# Gallus gallus BRD4 (Uncharacterized protein)

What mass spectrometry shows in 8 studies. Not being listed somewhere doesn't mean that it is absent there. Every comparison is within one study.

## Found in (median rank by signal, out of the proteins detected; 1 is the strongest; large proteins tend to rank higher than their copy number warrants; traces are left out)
* bursa of Fabricius (Gallus gallus with Reticuloendotheliosis virus); rank 440 of 5600 (1 study)
* midbrain; rank 750 of 5800 (1 study)
* DT40 cells; rank 1700 of 4100 (1 study)
* chondrogenic micromass culture; rank 2200 of 5900 (1 study)
* brain; rank 3500 of 6300 (1 study)
* liver; rank 3500 of 5300 (1 study)

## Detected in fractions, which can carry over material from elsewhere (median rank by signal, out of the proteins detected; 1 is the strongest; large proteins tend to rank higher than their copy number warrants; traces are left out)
* DT40 cells, chromatin; rank 460 of 4200 (1 study)

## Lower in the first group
* chondrogenic micromass cultures from chicken embryonic limb bud chondroprogenitor cells | day 15 vs day 1 of chondrogenic culture | 2.3x (n=3)
* chondrogenic micromass cultures from chicken embryonic limb bud chondroprogenitor cells | day 6 vs day 1 of chondrogenic culture | 1.7x (n=3)

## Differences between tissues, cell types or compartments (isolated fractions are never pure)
* Gallus gallus embryo cells | migrasomes (collagen) vs cell body | 2x lower (n=3)
* Gallus gallus embryo cells | migrasomes (trypsin) vs cell body | 2.1x lower (n=2)

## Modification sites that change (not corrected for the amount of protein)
* S767 phosphorylation (A0A1D5NZQ0): chicken embryos (blastoderm) | diapause (cold storage at 16 °C for about a week) vs fresh | 1.4x lower (n=3)
* S767 phosphorylation (A0A1D5NZQ0): chicken embryos (blastoderm) | 4 h incubation at 37.8 °C vs diapause | 1.5x higher (n=3)